Pentono-1,4-lactone

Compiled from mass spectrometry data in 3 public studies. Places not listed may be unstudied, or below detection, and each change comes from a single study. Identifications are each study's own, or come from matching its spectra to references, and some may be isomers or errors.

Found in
• liver (Mus musculus)	2 studies
• kidney (Mus musculus)	1 study
• lung (Mus musculus)	1 study
• heart (Mus musculus)	1 study
• duodenum (Rattus norvegicus)	1 study
• ileum (Rattus norvegicus)	1 study